**Nitrososphaera viennensis top6A, Topoisomerase IIB, subunitA**

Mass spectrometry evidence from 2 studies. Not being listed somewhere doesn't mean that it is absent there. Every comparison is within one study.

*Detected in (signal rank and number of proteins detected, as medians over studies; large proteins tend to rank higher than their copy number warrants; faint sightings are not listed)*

• cultured cells	rank 640 of 1100 (2 studies, 620 to 670)

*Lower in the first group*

• 0.1 mM vs 2 mM inorganic carbon, with catalase [Nitrososphaera viennensis strain EN76 cultures]: 2× (n=9)
• 0 mM vs 0.25 mM inorganic carbon, with pyruvate [Nitrososphaera viennensis strain EN76 cultures]: 2.6× (n=5)